**YWHAE, Tyrosine 3-monooxygenase/tryptophan 5-monooxygenase activation protein epsilon, Felis catus**

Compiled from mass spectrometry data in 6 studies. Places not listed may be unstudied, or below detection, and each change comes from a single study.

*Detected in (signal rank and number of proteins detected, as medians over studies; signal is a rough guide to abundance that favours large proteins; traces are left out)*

- brain	rank 11 of 1300 (1 study)
- oocytes	rank 41 of 3200 (1 study)
- skeletal muscle	rank 120 of 2100 (1 study)
- adipose tissue	rank 52 of 350 (1 study)
- heart	rank 78 of 530 (1 study)
- renal cortex	rank 180 of 2600 (1 study)
- connective tissue	rank 160 of 1800 (1 study)
- renal medulla	rank 250 of 2400 (1 study)
- blood serum	rank 800 of 1600 (1 study)